Sus scrofa TMEM163 – Transmembrane protein 163 [F1RY32]

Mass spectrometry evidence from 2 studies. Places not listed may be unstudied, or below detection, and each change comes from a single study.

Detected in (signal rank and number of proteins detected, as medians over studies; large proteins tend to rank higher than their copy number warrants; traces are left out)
* pituitary gland	rank 2100 of 6400 (1 study)
* caudate nucleus	rank 2000 of 5100 (1 study)
* cerebral cortex	rank 2800 of 4600 (1 study)